**Rattus norvegicus Ankrd46 Ankyrin repeat domain-containing protein 46 [Q76K24]**

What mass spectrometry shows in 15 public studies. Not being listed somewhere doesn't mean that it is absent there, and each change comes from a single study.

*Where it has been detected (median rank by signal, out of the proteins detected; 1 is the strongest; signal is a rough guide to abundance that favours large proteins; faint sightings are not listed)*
cerebellum molecular layer  no. 2800 of 5100 (1 study)
frontal cortex  no. 3100 of 4800 (1 study)
spinal cord  no. 3600 of 6200 (3 studies, 2800 to 3800)
cerebellar white matter  no. 3300 of 4900 (1 study)
INS-1 cells  no. 3500 of 5000 (1 study)
hippocampus  no. 4500 of 8000 (3 studies, 2200 to 4800)
kidney  no. 4500 of 7600 (2 studies, 3900 to 5100)
bone marrow mesenchymal stromal cells  no. 4600 of 7300 (1 study)
primitive heart tube  no. 4600 of 7100 (1 study)
heart primordium  no. 4800 of 7200 (1 study)

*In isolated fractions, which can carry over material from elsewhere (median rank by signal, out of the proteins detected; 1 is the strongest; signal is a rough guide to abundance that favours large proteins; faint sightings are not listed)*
L6 myoblasts, membranes  no. 1000 of 6200 (1 study)

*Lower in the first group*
thapsigargin 200 nM (16 h) vs untreated [rat INS-1E insulinoma cells]: 1.7× (n=2)
thapsigargin 200 nM (24 h) vs untreated [rat INS-1E insulinoma cells]: 1.7× (n=2)
3 days of differentiation vs undifferentiated myoblasts [membrane-enriched fraction of rat L6 myoblast cell line differentiated into myotubes]: 1.5× (n=3)
7-day myotubes vs undifferentiated myoblasts [membrane-enriched fraction of rat L6 myoblast cell line differentiated into myotubes]: 1.7× (n=3)